== NP_001172064.1, actin-related protein 2/3 complex subunit 3 in Sus scrofa ==

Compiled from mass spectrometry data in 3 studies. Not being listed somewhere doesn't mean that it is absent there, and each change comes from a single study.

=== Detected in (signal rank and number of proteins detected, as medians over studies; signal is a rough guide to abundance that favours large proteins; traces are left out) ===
- muscle satellite cells [no. 300 of 2700 (1 study)]
- skeletal muscle [no. 870 of 2100 (1 study)]
- heart [no. 1100 of 1700 (1 study)]
- skeletal muscle (thigh) [no. 1200 of 1700 (1 study)]

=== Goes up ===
- skeletal muscle of domestic pigs | DMD exon 52 deletion vs wild type, younger than 1 week | 2.4× (n=4)